== SLC24A2, Sodium/potassium/calcium exchanger 2, Homo sapiens [Q9UI40] ==

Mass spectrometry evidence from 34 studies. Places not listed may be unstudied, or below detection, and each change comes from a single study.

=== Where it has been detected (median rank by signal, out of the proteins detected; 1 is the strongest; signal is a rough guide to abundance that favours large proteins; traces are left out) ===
- temporal cortex; #810 of 4800 (2 studies, 780 to 840)
- Purkinje cells; #980 of 3400 (1 study)
- substantia nigra; #1300 of 5000 (2 studies, 1000 to 1500)
- cerebral cortex; #1400 of 5500 (5 studies, 980 to 2300)
- brain; #1200 of 3700 (2 studies, 720 to 1800)
- urine; #1100 of 2500 (2 studies, 640 to 1500)
- occipital cortex; #1500 of 3800 (1 study)
- pheochromocytoma cells; #1500 of 3600 (1 study)
- prefrontal cortex; #2300 of 8500 (1 study)
- hippocampal graft (Homo sapiens with Mus musculus); #2500 of 7600 (1 study)
- brainstem; #1800 of 4000 (1 study)
- entorhinal cortex; #2100 of 4800 (1 study)
- adrenal gland; #2400 of 6300 (1 study)
- frontal cortex; #2000 of 4100 (3 studies, 1500 to 2200)
- perirhinal cortex; #2200 of 4900 (1 study)
- CA1 region of hippocampus; #2600 of 5300 (1 study)
- premotor cortex; #2200 of 3700 (1 study)
- Ewing sarcoma cells; #3300 of 7300 (1 study)
- white matter; #2700 of 4700 (2 studies, 1300 to 4100)
- hippocampus; #2600 of 4200 (3 studies, 2400 to 2600)
- cerebellum; #2500 of 3700 (2 studies)
- parietal cortex; #2500 of 3700 (1 study)

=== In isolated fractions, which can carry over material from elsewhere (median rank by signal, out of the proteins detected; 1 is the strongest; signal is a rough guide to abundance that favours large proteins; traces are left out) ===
- brain white matter, myelin; #1200 of 4600 (1 study)
- angular gyrus, sarkosyl-insoluble fraction; #1500 of 7500 (1 study)
- NBL-S cells, plasma membrane; #1200 of 4800 (1 study)

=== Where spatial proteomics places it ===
- plasma membrane; iNeurons

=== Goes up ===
- cortical organoids (BrainPhys medium) vs undifferentiated iPSCs — 10-week cortical organoids differentiated from human induced pluripotent stem cells vs human induced pluripotent stem cells (UCLiOO017-A-1 line) — quantified only in BrainPhys organoid (n=3)
- 10 µM TBBPA vs DMSO (8 days) — in vitro differentiated human SGBS adipocytes — quantified only in TBBPA 10 µM 8d (n=4)

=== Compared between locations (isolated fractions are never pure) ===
- density fraction 7 (mitochondria-enriched EVs) vs fraction 4 (endo-lysosomal-enriched EVs) — extracellular vesicles isolated by density gradient from postmortem brain tissue of individuals with Alzheimer's disease — 2.6x lower (n=8)
- isolated cerebral vessels vs bulk cortical tissue — cortical brain tissue of healthy adult humans — 4.7x lower (n=4)